== Interferon-induced helicase C domain-containing protein 1 (Ifih1), Rattus norvegicus ==

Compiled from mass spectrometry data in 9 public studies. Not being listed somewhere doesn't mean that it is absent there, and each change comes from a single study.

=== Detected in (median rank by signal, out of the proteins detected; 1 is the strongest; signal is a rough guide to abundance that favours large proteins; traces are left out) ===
- NR8383 cells; no. 920 of 6000 (1 study)
- prostate; no. 870 of 3900 (1 study)
- cardiomyocytes; no. 1900 of 5500 (1 study)
- liver; no. 2700 of 4100 (3 studies, 2300 to 3200)

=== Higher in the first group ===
- NHE6 knockout vs wild type, in hippocampus of 8.5-month-old male rats: 1.4× (n=7)
- pregnancy (day 18 of gestation) vs non-pregnant, in liver of adult female Wistar rats: 2× (n=7)
- Tbx18 transduction vs GFP transduction, in neonatal rat ventricular myocytes in culture: 2.4× (n=5)